## MAST2 Microtubule-associated serine/threonine-protein kinase 2, Homo sapiens

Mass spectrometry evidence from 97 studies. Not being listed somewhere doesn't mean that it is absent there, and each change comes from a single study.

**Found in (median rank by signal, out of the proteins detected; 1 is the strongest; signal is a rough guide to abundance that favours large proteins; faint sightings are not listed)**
- RCC4 cells [rank 2000 of 6300 (1 study)]
- heart left ventricle [rank 2000 of 5500 (3 studies, 820 to 4400)]
- SK-MEL-239 cells [rank 2000 of 4700 (1 study)]
- T-ALL cells [rank 2800 of 7500 (1 study)]
- IMR-90 cells [rank 3000 of 7500 (1 study)]
- aortic smooth muscle cells [rank 2800 of 5300 (1 study)]
- cerebellum [rank 2500 of 3900 (1 study)]
- BT-549 cells [rank 3600 of 7500 (1 study)]
- A549-ACE2 cells (Homo sapiens with Severe acute respiratory syndrome coronavirus 2) [rank 3100 of 5700 (1 study)]
- colon goblet cells [rank 3400 of 6800 (1 study)]
- HL-60 cells [rank 2600 of 3800 (1 study)]
- SK-MEL-28 cells [rank 4600 of 11000 (1 study)]
- SCC13 cells [rank 2900 of 4400 (1 study)]
- A549-ACE2 cells [rank 3400 of 5700 (1 study)]
- MOLM-13 cells [rank 3700 of 6600 (2 studies, 2100 to 5400)]
- HEK293T cells [rank 4100 of 7600 (3 studies, 2000 to 4600)]
- D283 Med cells [rank 4600 of 9600 (1 study)]
- KCNR cells [rank 4500 of 8700 (1 study)]
- kidney tubular epithelial cells [rank 4700 of 9200 (1 study)]
- A549 cells [rank 4600 of 8700 (4 studies, 3500 to 6200)]
- MAST109 cells [rank 4600 of 8700 (1 study)]
- embryonic stem cells [rank 4700 of 8900 (1 study)]
- Mast97 cells [rank 4700 of 8700 (1 study)]
- MM.1S cells [rank 4600 of 8300 (1 study)]
- cholangiocytes [rank 4400 of 7500 (1 study)]
- foreskin fibroblasts [rank 4800 of 8800 (1 study)]
- NCI-H929 cells [rank 4900 of 8500 (1 study)]
- RC-K8 cells [rank 4700 of 7800 (1 study)]
- KBM-7 cells [rank 4700 of 7500 (1 study)]
- intestinal organoid monolayers (Homo sapiens with microbial community) [rank 4300 of 6300 (1 study)]
- THP-1 macrophages [rank 4600 of 7100 (1 study)]
- SH-SY5Y cells [rank 5200 of 9200 (2 studies, 4900 to 5500)]
- mesangial cells [rank 4500 of 6800 (1 study)]
- MDA-MB-231 cells [rank 4900 of 8000 (2 studies, 3200 to 6600)]
- 22Rv1 cells [rank 4700 of 7300 (1 study)]
- mesenchymal stem cells [rank 4400 of 6300 (1 study)]
- colon organoids [rank 4800 of 7500 (1 study)]
- K562 cells [rank 5100 of 8200 (2 studies, 4500 to 5600)]
- articular chondrocytes [rank 4800 of 7200 (1 study)]
- TT cells [rank 5200 of 8100 (1 study)]
- induced pluripotent stem cells [rank 5400 of 8800 (2 studies, 4800 to 6000)]
- HFFF-TERT fibroblasts (Homo sapiens with Human betaherpesvirus 5) [rank 5100 of 7800 (1 study)]
- MCF10A cells [rank 5300 of 8400 (2 studies, 5100 to 5500)]
- valve interstitial cells [rank 5100 of 7600 (1 study)]
- U2OS cells [rank 5500 of 8700 (2 studies, 4800 to 6100)]
- HEK293 cells [rank 5200 of 7700 (5 studies, 2300 to 5500)]
- MEL202 R625G-DEG cells [rank 5200 of 7900 (1 study)]
- THP-1 macrophages (Homo sapiens with Vaccinia virus) [rank 5000 of 7200 (1 study)]
- Jurkat cells [rank 5400 of 8400 (2 studies, 5200 to 5700)]
- Ewing sarcoma cells [rank 5100 of 7300 (1 study)]
- 1321N1 cells [rank 6200 of 11000 (1 study)]
- KYSE-270 cells [rank 5400 of 8300 (1 study)]
- trophectoderm-like cells [rank 5600 of 8600 (1 study)]
- iPSC-derived retinal pigment epithelium [rank 5200 of 7600 (1 study)]
- JJN-3 cells [rank 5700 of 8400 (1 study)]
- MDA-MB-468 cells [rank 6500 of 11000 (1 study)]
- embryoid bodies [rank 6200 of 9500 (1 study)]
- colorectal tumor [rank 6600 of 10000 (1 study)]
- LS180 cells [rank 7000 of 11000 (1 study)]

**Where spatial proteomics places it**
- cytosol, including cytoskeleton [HCC827 cells, MCF7 cells, NCI-H322 cells]

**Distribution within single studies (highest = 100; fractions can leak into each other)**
- HCC1187 cells 100, BT-549 cells 94, HCC1569 cells 71, LCC2 cells 67, down to HCC70 cells 50
- HCC1419 cells 100, SUM149PT cells 82, HCC38 cells 71, T47D cells 65, down to HCC1143 cells 51
- BT-549 cells 100, SUM185PE cells 79, HCC1599 cells 63, HCC2157 cells 59, down to HCC1937 cells 50
- ALL-PO cells 100, RPMI-8402 cells 98, MOLT-3 cells 91, P12-ICHIKAWA cells 87, down to BE-13 cells 28
- fractions of HEK293T cells: whole 100, microsomes 70, REEP5-positive ER membrane vesicles 41

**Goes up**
- human HEK293T cells | MLN4924 (2 µM, 24 h) vs DMSO | 2.1x (n=3)
- human HEK293T cells | MLN4924 vs DMSO in complete medium | 2x (n=4)
- H9 human embryonic stem cells differentiating into induced neurons by NGN2 induction | day 4 vs day 0 of neuronal differentiation | 1.3x (n=2)
- H9 human embryonic stem cells differentiating into induced neurons by NGN2 induction | day 6 vs day 0 of neuronal differentiation | 1.4x (n=2)
- H9 human embryonic stem cells differentiating into induced neurons by NGN2 induction | day 10 vs day 0 of neuronal differentiation | 1.4x (n=2)
- H9 human embryonic stem cells differentiating into induced neurons by NGN2 induction | day 12 vs day 0 of neuronal differentiation | 1.5x (n=2)
- human induced pluripotent stem cells differentiated into keratinocytes in culture | passage 0 vs day 17 of differentiation | 1.7x (n=5)
- immortalized human KM155C25 skeletal muscle satellite cells | differentiation day 4 (96 h) vs proliferating myoblasts (day -1) | 1.3x (n=3)
- human MDA-MB-231 breast cancer cells | palbociclib (7 days) vs DMSO, in serum-containing medium | 1.3x (n=2)
- human PaTu-8902 pancreatic cancer cells | 5 uM brequinar (7 days) vs DMSO | 1.3x (n=3)
- human PC-3 prostate cancer cells | β-boswellic acid (50 µM, 48 h) vs untreated | 1.6x (n=3)
- human SEM B-cell acute lymphoblastic leukemia cells carrying an auxin-inducible degron on CTCF | CTCF degradation by IAA (48 h) vs untreated | 1.3x (n=3)
- human SUM159 breast cancer cells | MZ1-resistant vs parental | 1.7x (n=4)

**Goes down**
- human A549-ACE2 cells | DZNep vs vehicle, SARS-CoV-2 infected | quantified only in SARS-CoV-2 vehicle (n=4)
- human HCT116 cells with auxin-inducible degron-tagged UPF1 | auxin-induced UPF1 depletion (18 h) vs DMSO | 1.9x (n=5)
- human HCT116 cells with auxin-inducible degron-tagged UPF1 | auxin-induced UPF1 depletion (24 h) vs DMSO | 1.6x (n=4)
- human HEK293T cells | MG132 vs DMSO in cysteine-free medium | 1.9x (n=4)
- proliferative early-passage human IMR90 lung fibroblasts | DMAG-17 (3 days) vs untreated | 2.6x (n=3)
- human iPSC-derived cells carrying doxycycline-inducible NGN2, cultured feeder-free | day 7 of neuronal induction vs undifferentiated iPSCs | quantified only in iPSC (n=3)
- human iPSC-derived cells carrying doxycycline-inducible NGN2, cultured feeder-free | day 14 of neuronal induction vs undifferentiated iPSCs | quantified only in iPSC (n=3)
- human JMSU1 bladder cancer cells | erdafitinib-resistant vs parental | 1.8x (n=3)
- human PANC-1 pancreatic cancer cells | RMC-7977 (24 h) vs DMSO | 1.8x (n=3)

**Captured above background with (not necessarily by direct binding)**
- anti-FLAG pull-downs from human 293GP cells | FLAG-RSK3 pull-down vs empty FLAG vector pull-down | quantified only in FLAG-RSK3 (n=3)
- GFP-Trap pull-downs from human HEK293 cells overexpressing EGFP-tagged constructs | EGFP-MAST1 truncation mast27 pull-down vs EGFP alone | 37x (n=3)
- GFP-Trap pull-downs from human HEK293 cells overexpressing EGFP-tagged constructs | EGFP-MAST1 truncation mast116 pull-down vs EGFP alone | 35x (n=3)
- GFP-Trap pull-downs from human HEK293 cells overexpressing EGFP-tagged constructs | EGFP-MAST1 truncation mast168 pull-down vs EGFP alone | 39x (n=3)
- XO44 probe pull-downs from human HEK293T cells | XO44 probe pull-down vs no-probe control | quantified only in Probe only (n=2)
- GFP-Trap pull-downs from human hTERT-RPE1 cells stably expressing GFP-WDFY2 vs GFP-Trap pull-downs from human hTERT-RPE1 cells stably expressing GFP | GFP-WDFY2 pull-down vs GFP alone | 10x (n=3)
- probe-labelled proteins enriched by NeutrAvidin pull-down from human Jurkat cells | probe XO44 (2 µM, 1 h) vs DMSO | 12x (n=3)
- probe-labelled proteins enriched by NeutrAvidin pull-down from human Jurkat cells | probe 5c (2 µM, 1 h) vs DMSO | 10x (n=3)
- anti-GFP pull-downs from human MDA-MB-231 breast cancer cells stably expressing GFP or GFP-PRICKLE1 | GFP-PRICKLE1 pull-down vs GFP alone | quantified only in GFP-PRICKLE1 (n=2)
- streptavidin pull-downs from human RPE1 cells | XO44 probe vs DMSO without probe | quantified only in RPE1 XO44 (n=2)

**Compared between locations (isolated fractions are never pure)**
- human HEK293T cells expressing cleavable epitope-tagged REEP5 | microsomes vs cell lysate | 1.5x lower (n=3)

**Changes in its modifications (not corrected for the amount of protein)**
- S1032 phosphorylation (Q6P0Q8): human HaCaT cells | 10% serum (10 min) vs untreated | 8.2x higher (n=4)
- S1032 phosphorylation (Q6P0Q8): human MIA PaCa-2 cells | 10% serum (10 min) vs untreated | 1.8x higher (n=4)
- S1032 phosphorylation (Q6P0Q8): human PANC-1 pancreatic carcinoma cells | vvDD-IL2 vaccinia virus infection vs mock | 1.6x lower (n=4)
- S1032 phosphorylation (Q6P0Q8): human pluripotent stem cells differentiating into cerebral organoids | 4 days vs 0 min of differentiation | 2.1x lower (n=4)
- S1032 phosphorylation (Q6P0Q8): human pluripotent stem cells differentiating into cerebral organoids | 8 days vs 0 min of differentiation | 2x lower (n=4)
- S1035 phosphorylation (Q6P0Q8): human cardiac myocytes (HCM) in culture | 10% serum (10 min) vs untreated | 8.1x lower (n=4)
- S106 phosphorylation (Q6P0Q8): human cardiac myocytes (HCM) in culture | 10% serum (10 min) vs untreated | 6.5x lower (n=4)
- S1089 phosphorylation (Q6P0Q8): human DLD-1 cells | 10% serum (10 min) vs untreated | 55x higher (n=4)
- S1240 phosphorylation (Q6P0Q8): human BT-474 cells | 10% serum (10 min) vs untreated | 2.2x lower (n=4)
- S1240 phosphorylation (Q6P0Q8): human DLD-1 cells | 10% serum (10 min) vs untreated | 1.8x lower (n=4)
- S1240 phosphorylation (Q6P0Q8): human ML-1 cells | 10% serum (10 min) vs untreated | 1.9x lower (n=4)
- S1240 phosphorylation (Q6P0Q8): human RPE1 epithelial cells | DYRK1B-SFB overexpression (doxycycline, 36 h) vs DYRK1B control line | 1.5x lower (n=2)
- S1247 phosphorylation (Q6P0Q8): human HCT116 cells | Salmonella infection (30 min) vs uninfected | 1.8x higher (n=3)
- S1254 phosphorylation (Q6P0Q8): human cardiac myocytes (HCM) in culture | 10% serum (10 min) vs untreated | 14x lower (n=4)
- S1256 phosphorylation (Q6P0Q8): human BT-474 cells | 10% serum (10 min) vs untreated | 1.7x lower (n=4)
- S1256 phosphorylation (Q6P0Q8): human DLD-1 cells | 10% serum (10 min) vs untreated | 1.5x lower (n=4)
- S1256 phosphorylation (Q6P0Q8): human HCT116 cells | Salmonella infection (30 min) vs uninfected | 1.7x higher (n=3)
- S1256 phosphorylation (Q6P0Q8): human HCT116 cells | Salmonella infection (2 h) vs uninfected | 1.6x higher (n=3)
- S130 phosphorylation (Q6P0Q8): human DLD-1 cells | 10% serum (10 min) vs untreated | 7.3x lower (n=4)
- S1337 phosphorylation (Q6P0Q8): human cardiac myocytes (HCM) in culture | 10% serum (10 min) vs untreated | 2.8x lower (n=4)
- S1337 phosphorylation (Q6P0Q8): human HaCaT cells | 10% serum (10 min) vs untreated | 12x higher (n=4)
- S1337 phosphorylation (Q6P0Q8): human MIA PaCa-2 cells | 10% serum (10 min) vs untreated | 1.6x higher (n=4)
- S1337 phosphorylation (Q6P0Q8): human SU-DHL-4 cells | additional 10% serum (10 min) vs untreated | 2.4x lower (n=4)
- S1358 phosphorylation (Q6P0Q8): human DLD-1 cells | 10% serum (10 min) vs untreated | 38x higher (n=4)
- S1362 phosphorylation (Q6P0Q8): human DLD-1 cells | 10% serum (10 min) vs untreated | 170x higher (n=4)
- S1362 phosphorylation (Q6P0Q8): human WM239a melanoma cells stably expressing BRAF V600E | trametinib (1 µM, 2 h) vs DMSO | 3.7x higher (n=4)
- S1364 phosphorylation (Q6P0Q8): human BT-474 cells | 10% serum (10 min) vs untreated | 5.2x lower (n=4)
- S1364 phosphorylation (Q6P0Q8): human cardiac myocytes (HCM) in culture | 10% serum (10 min) vs untreated | 9.5x lower (n=4)
- S1364 phosphorylation (Q6P0Q8): human DLD-1 cells | 10% serum (10 min) vs untreated | 2.5x lower (n=4)
- S1364 phosphorylation (Q6P0Q8): human ML-1 cells | 10% serum (10 min) vs untreated | 4.2x lower (n=4)
- S1381 phosphorylation (Q6P0Q8): human cardiac myocytes (HCM) in culture | 10% serum (10 min) vs untreated | 1.6x lower (n=4)
- S1381 phosphorylation (Q6P0Q8): human NCI-H358 lung cancer cells | MRTX1257 (24 h) vs DMSO | 1.3x higher (n=4)
- S1381 phosphorylation (Q6P0Q8): human HCT116 cells | Salmonella infection (30 min) vs uninfected | 1.9x lower (n=3)
- S1381 phosphorylation (Q6P0Q8): human ML-1 cells | 10% serum (10 min) vs untreated | 1.6x lower (n=4)
- S1381 phosphorylation (Q6P0Q8): human PANC-1 pancreatic carcinoma cells | vvDD-IL2 vaccinia virus infection vs mock | 1.8x lower (n=4)
- S1381 phosphorylation (Q6P0Q8): human RPE1 epithelial cells | DYRK1B-SFB overexpression (doxycycline, 36 h) vs DYRK1B control line | 1.5x higher (n=2)
- S1381 phosphorylation (Q6P0Q8): differentiated human SGBS adipocytes at day 12 vs human SGBS preadipocytes | differentiated adipocytes (solvent) vs preadipocytes | quantified only in preadipocytes (n=4)
- S1399 phosphorylation (Q6P0Q8): human HaCaT cells | 10% serum (10 min) vs untreated | 8.8x lower (n=4)
- S1399 phosphorylation (Q6P0Q8): human pluripotent stem cells differentiating into cerebral organoids | 4 days vs 0 min of differentiation | 1.3x lower (n=4)
- S1407 phosphorylation (Q6P0Q8): human PANC-1 pancreatic carcinoma cells | vvDD-IL2 vaccinia virus infection vs mock | 1.8x lower (n=4)
- S1429 phosphorylation (Q6P0Q8): human A549 cells | HBSS starvation (1 h) vs fed DMEM | 2.8x higher (n=6)
- S1429 phosphorylation (Q6P0Q8): human BL-2 Burkitt lymphoma cells | 30 min anti-IgM stimulation vs unstimulated, both with DMSO solvent | 2x lower (n=2)
- S1429 phosphorylation (Q6P0Q8): human BT-474 cells | 10% serum (10 min) vs untreated | 1.7x lower (n=4)
- S144 phosphorylation (Q6P0Q8): human cardiac myocytes (HCM) in culture | 10% serum (10 min) vs untreated | 23x lower (n=4)
- S144 phosphorylation (Q6P0Q8): human RPE1 epithelial cells | DYRK1B-SFB overexpression (doxycycline, 36 h) vs DYRK1B control line | 2.5x higher (n=2)
- S148 phosphorylation (Q6P0Q8): human 59M ovarian cancer cells | CT45 siRNA vs control siRNA, carboplatin | 1.9x lower (n=4)
- S148 phosphorylation (Q6P0Q8): human PANC-1 pancreatic carcinoma cells | vvDD-IL2 vaccinia virus infection vs mock | 1.5x lower (n=4)
- S148 phosphorylation (Q6P0Q8): human retinal pigment epithelial cells | okadaic acid vs untreated | 1.4x lower (n=3)
- S148 phosphorylation (Q6P0Q8): human RPE1 epithelial cells | DYRK1B-SFB overexpression (doxycycline, 36 h) vs DYRK1B control line | 1.5x higher (n=2)
- S148 and/or S151 phosphorylation (Q6P0Q8): differentiated human SGBS adipocytes at day 12 | 2 µM rosiglitazone vs solvent control | 2.1x higher (n=4)
- S1503 and/or S1504 phosphorylation (Q6P0Q8): human 59M ovarian cancer cells | CT45 siRNA vs control siRNA, carboplatin | 2.1x higher (n=4)
- S1644 phosphorylation (Q6P0Q8): human BT-474 cells | 10% serum (10 min) vs untreated | 1.7x lower (n=4)
- S1644 phosphorylation (Q6P0Q8): human cardiac myocytes (HCM) in culture | 10% serum (10 min) vs untreated | 1.9x lower (n=4)
- S1644 phosphorylation (Q6P0Q8): human ML-1 cells | 10% serum (10 min) vs untreated | 46x lower (n=4)
- S1660 phosphorylation (Q6P0Q8): human BT-474 cells | 10% serum (10 min) vs untreated | 4.8x lower (n=4)
- S1660 phosphorylation (Q6P0Q8): human ML-1 cells | 10% serum (10 min) vs untreated | 10x lower (n=4)
- S1671 phosphorylation (Q6P0Q8): human cardiac myocytes (HCM) in culture | 10% serum (10 min) vs untreated | 4.9x lower (n=4)
- S191 phosphorylation (Q6P0Q8): human ML-1 cells | 10% serum (10 min) vs untreated | 200x lower (n=4)
- S204 phosphorylation (Q6P0Q8): human DLD-1 cells | 10% serum (10 min) vs untreated | 6.6x higher (n=4)
- S204 phosphorylation (Q6P0Q8): human ML-1 cells | 10% serum (10 min) vs untreated | 4.3x higher (n=4)
- S209 phosphorylation (Q6P0Q8): human BT-474 cells | 10% serum (10 min) vs untreated | 4x higher (n=4)
- S209 phosphorylation (Q6P0Q8): human cardiac myocytes (HCM) in culture | 10% serum (10 min) vs untreated | 3.1x higher (n=4)
- S209 phosphorylation (Q6P0Q8): human DLD-1 cells | 10% serum (10 min) vs untreated | 5.8x higher (n=4)
- S209 phosphorylation (Q6P0Q8): human HaCaT cells | 10% serum (10 min) vs untreated | 2.4x higher (n=4)
- S209 phosphorylation (Q6P0Q8): human ML-1 cells | 10% serum (10 min) vs untreated | 4x higher (n=4)
- S209 phosphorylation (Q6P0Q8): human RPE-1 retinal pigment epithelial cells | DYRK1A(WT)-SFB overexpression vs parental | 1.7x higher (n=4)
- S209 phosphorylation (Q6P0Q8): human RPE-1 retinal pigment epithelial cells | kinase-dead DYRK1A(K188R)-SFB vs wild-type DYRK1A-SFB overexpression | 1.6x lower (n=4)
- S209 phosphorylation (Q6P0Q8): human WM239a melanoma cells stably expressing BRAF V600E | trametinib (1 µM, 2 h) vs DMSO | 5.9x lower (n=4)
- S278 phosphorylation (Q6P0Q8): human MIA PaCa-2 cells | 10% serum (10 min) vs untreated | 18x lower (n=4)
- S290 phosphorylation (Q6P0Q8): human U251 glioblastoma cells | 10 µM L41 (72 h) vs untreated | 1.7x lower (n=4)
- S66 phosphorylation (Q6P0Q8): human BL-2 Burkitt lymphoma cells | 30 min anti-IgM stimulation vs unstimulated, both with DMSO solvent | 1.8x lower (n=2)
- S66 phosphorylation (Q6P0Q8): human cardiac myocytes (HCM) in culture | 10% serum (10 min) vs untreated | 4.4x lower (n=4)
- S66 phosphorylation (Q6P0Q8): human DLD-1 cells | 10% serum (10 min) vs untreated | 2x lower (n=4)
- S66 phosphorylation (Q6P0Q8): human HaCaT cells | 10% serum (10 min) vs untreated | 6.1x lower (n=4)
- S66 phosphorylation (Q6P0Q8): human hepatocellular carcinoma cells, phosphopeptide-enriched | glucagon vs vehicle | 4.5x lower (n=4)
- S66 phosphorylation (Q6P0Q8): human MIA PaCa-2 cells | 10% serum (10 min) vs untreated | 2.9x lower (n=4)
- S66 phosphorylation (Q6P0Q8): human ML-1 cells | 10% serum (10 min) vs untreated | 2x lower (n=4)
- S66 phosphorylation (Q6P0Q8): human RPE-1 retinal pigment epithelial cells | kinase-dead DYRK1A(K188R)-SFB vs wild-type DYRK1A-SFB overexpression | 1.4x higher (n=4)
- S66 phosphorylation (Q6P0Q8): human pluripotent stem cells differentiating into cerebral organoids | 4 days vs 0 min of differentiation | 1.7x lower (n=4)
- S74 phosphorylation (Q6P0Q8): human NCI-H358 lung cancer cells | MRTX1257 (72 h) vs DMSO | 1.4x higher (n=4)
- S74 phosphorylation (Q6P0Q8): human Jurkat T cells | activation for 18 h vs unstimulated | 2x lower (n=3)
- S74 phosphorylation (Q6P0Q8): human OE19 oesophageal adenocarcinoma cells | lapatinib (24 h) vs DMSO | 1.7x higher (n=3)
- S74 phosphorylation (Q6P0Q8): human PANC-1 pancreatic carcinoma cells | vvDD-IL2 vaccinia virus infection vs mock | 1.5x lower (n=4)
- S74 phosphorylation (Q6P0Q8): human retinal pigment epithelial cells | USP7 inhibitor (2 h) vs untreated | 1.3x higher (n=3)
- S74 phosphorylation (Q6P0Q8): human retinal pigment epithelial cells | USP7 inhibitor (4 h) vs untreated | 1.5x higher (n=2)
- S74 phosphorylation (Q6P0Q8): differentiated human SGBS adipocytes at day 12 | 2 µM rosiglitazone vs solvent control | 1.8x higher (n=4)
- S74 phosphorylation (Q6P0Q8): human SW-480 colorectal adenocarcinoma cells | LB-100 (4 µM, 12 h) vs untreated | 3.7x lower (n=4)
- S806 phosphorylation (Q6P0Q8): human RPE-1 retinal pigment epithelial cells | DYRK1A(WT)-SFB overexpression vs parental | 1.7x higher (n=4)
- S806 phosphorylation (Q6P0Q8): human RPE-1 retinal pigment epithelial cells | kinase-dead DYRK1A(K188R)-SFB vs wild-type DYRK1A-SFB overexpression | 1.4x lower (n=4)
- S81 phosphorylation (Q6P0Q8): human cardiac myocytes (HCM) in culture | 10% serum (10 min) vs untreated | 20x lower (n=4)
- S855 phosphorylation (Q6P0Q8): human NCI-H358 lung cancer cells | MRTX1257 (72 h) vs DMSO | 1.5x higher (n=4)
- S876 phosphorylation (Q6P0Q8): differentiated human SGBS adipocytes at day 12 | 2 µM rosiglitazone vs solvent control | 1.9x higher (n=4)
- S876 phosphorylation (Q6P0Q8): human SW-480 colorectal adenocarcinoma cells | LB-100 (4 µM, 12 h) vs untreated | 5.8x lower (n=4)
- S900 phosphorylation (Q6P0Q8): human HaCaT cells | 10% serum (10 min) vs untreated | 2.2x lower (n=4)
- S900 phosphorylation (Q6P0Q8): human MIA PaCa-2 cells | 10% serum (10 min) vs untreated | 1.5x lower (n=4)
- S900 phosphorylation (Q6P0Q8): human OVCAR-8 ovarian cancer cells | brigatinib (2.5 µM, 24 h) vs untreated | 1.7x higher (n=3)
- S900 phosphorylation (Q6P0Q8): human PANC-1 pancreatic carcinoma cells | vvDD-IL2 vaccinia virus infection vs mock | 1.5x lower (n=4)
- S900 phosphorylation (Q6P0Q8): human RPE1 epithelial cells | DYRK1B-SFB overexpression (doxycycline, 36 h) vs DYRK1B control line | 2.1x higher (n=2)
- S92 phosphorylation (Q6P0Q8): human OVCAR5 ovarian cancer cells | cisplatin for 24 h vs untreated, V5 control cells | 2.1x lower (n=4)
- S92 phosphorylation (Q6P0Q8): human retinal pigment epithelial cells | USP7 inhibitor (2 h) vs untreated | 1.8x lower (n=3)
- S92 phosphorylation (Q6P0Q8): human retinal pigment epithelial cells | USP7 inhibitor (4 h) vs untreated | 2.2x lower (n=2)
- S92 phosphorylation (Q6P0Q8): human retinal pigment epithelial cells | okadaic acid vs untreated | 1.6x lower (n=3)
- S931 phosphorylation (Q6P0Q8): human cardiac myocytes (HCM) in culture | 10% serum (10 min) vs untreated | 3.2x lower (n=4)
- T867 phosphorylation (Q6P0Q8): human DLD-1 cells | 10% serum (10 min) vs untreated | 5.5x lower (n=4)